5567091 (Charged multivesicular body protein 5) in Aedes aegypti

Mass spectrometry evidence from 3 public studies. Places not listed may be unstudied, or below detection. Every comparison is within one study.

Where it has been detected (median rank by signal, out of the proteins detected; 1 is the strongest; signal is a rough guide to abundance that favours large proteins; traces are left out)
* Aag-2 cells [#310 of 1400 (1 study)]
* Aag-2 cells (Aedes aegypti with Chikungunya virus) [#310 of 1300 (1 study)]
* testis (Aedes aegypti with Wolbachia pipientis) [#1200 of 2400 (1 study)]
* midgut [#1500 of 2900 (1 study)]

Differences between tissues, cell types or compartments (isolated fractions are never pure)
* early embryo vs testis [Aedes aegypti]: quantified only in testis (n=3)